**Fjoh_5007 – Cytochrome-c peroxidase in Flavobacterium johnsoniae**

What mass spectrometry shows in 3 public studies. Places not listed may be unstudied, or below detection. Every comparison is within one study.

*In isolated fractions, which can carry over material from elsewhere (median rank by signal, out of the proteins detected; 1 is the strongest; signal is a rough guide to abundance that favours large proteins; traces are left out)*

- cultured cells, culture medium; no. 23 of 1200 (1 study)
- cultured cells, soluble fraction; no. 210 of 2400 (1 study)
- cultured cells, membranes; no. 220 of 1700 (2 studies, 67 to 360)
- cultured cells, outer membrane; no. 390 of 1800 (1 study)

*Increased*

- lolB1 deletion vs wild type [outer membrane fraction of Flavobacterium johnsoniae UW101 grown in CYE medium]: 2.4x (n=5)
- BamA depletion (aTC removed 6 h) vs BamA induced (with aTC) [membranes of Flavobacterium johnsoniae UW101 bamA depletion strain grown in CYE medium]: 1.7x (n=3)